SLC18A2, Synaptic vesicular amine transporter, Homo sapiens

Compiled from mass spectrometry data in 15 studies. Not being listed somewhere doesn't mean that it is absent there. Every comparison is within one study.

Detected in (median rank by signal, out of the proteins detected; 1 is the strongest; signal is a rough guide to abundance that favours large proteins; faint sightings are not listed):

paraganglioma — #310 of 3500 (1 study)
adrenal medulla — #670 of 2400 (1 study)
skin mast cells — #770 of 2900 (1 study)
adipose tissue mast cells — #970 of 3000 (1 study)
MEG-01 cells — #1700 of 7400 (1 study)
NT2-D1 cells — #1500 of 4800 (1 study)
temporal artery — #1800 of 4200 (1 study)
SK-N-BE(2) cells — #2600 of 7600 (1 study)
occipital artery — #1900 of 4200 (1 study)
platelets — #1900 of 3300 (2 studies, 1600 to 2200)
blood platelets — #2300 of 4100 (1 study)
skin-derived mast cells — #2300 of 4100 (1 study)
pancreatic islets — #3100 of 6900 (1 study)
HepAD38 cells — #2400 of 4400 (1 study)
bone marrow stromal stem cells — #2300 of 3700 (1 study)
peripheral blood mononuclear cells — #4100 of 6600 (1 study)

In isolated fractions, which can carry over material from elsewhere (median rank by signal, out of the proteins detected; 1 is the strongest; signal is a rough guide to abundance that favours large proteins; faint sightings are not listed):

Kelly cells, plasma membrane — #700 of 3400 (1 study)

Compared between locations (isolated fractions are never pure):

islets vs exocrine tissue, non-pregnant, in Homo sapiens: 7.2-fold higher (n=6)